# Sus scrofa Myeloid associated differentiation marker (MYADM) [A0A5G2QYN7]

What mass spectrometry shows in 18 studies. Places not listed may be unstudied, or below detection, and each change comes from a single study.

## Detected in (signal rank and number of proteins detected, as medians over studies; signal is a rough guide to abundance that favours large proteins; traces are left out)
- artery	rank 310 of 2100 (1 study)
- lung	rank 490 of 4600 (1 study)
- heart	rank 410 of 2400 (1 study)
- lung	rank 740 of 4200 (2 studies, 220 to 1300)
- breast	rank 650 of 2200 (1 study)
- heart left ventricle	rank 1200 of 3500 (1 study)
- caudate nucleus	rank 1500 of 5100 (1 study)
- airway leukocytes	rank 1100 of 2400 (1 study)
- peripheral blood mononuclear cells	rank 1500 of 2800 (1 study)
- stomach fundus	rank 1500 of 2400 (1 study)
- IPEC-J2 cells (Sus scrofa with Salmonella enterica)	rank 1400 of 2100 (1 study)
- lung upper lobe	rank 1700 of 2900 (1 study)
- granulosa cells	rank 1800 of 3100 (1 study)
- lung lower lobe	rank 1800 of 3200 (1 study)
- anterior pituitary cells	rank 3000 of 6400 (1 study)
- pituitary gland	rank 3600 of 6400 (1 study)
- cerebral cortex	rank 3100 of 4600 (1 study)
- endometrium	rank 3400 of 5100 (1 study)
- pancreatic ductal organoids	rank 5600 of 8300 (1 study)

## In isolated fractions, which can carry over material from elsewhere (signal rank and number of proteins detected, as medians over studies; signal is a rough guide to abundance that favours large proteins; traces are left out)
- breast, decellularized extracellular matrix	rank 130 of 1300 (1 study)
- stomach, extracellular matrix	rank 150 of 560 (1 study)
- artery, decellularized extracellular matrix	rank 320 of 2400 (1 study)
- gastric parietal cells, tubulovesicles	rank 550 of 2400 (1 study)
- gastric parietal cells, stimulation-associated vesicles	rank 670 of 2400 (1 study)

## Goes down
- lung biopsies of anaesthetised Yorkshire pigs | endpoint after lavage and harmful ventilation vs before injury | 5.4x (n=2)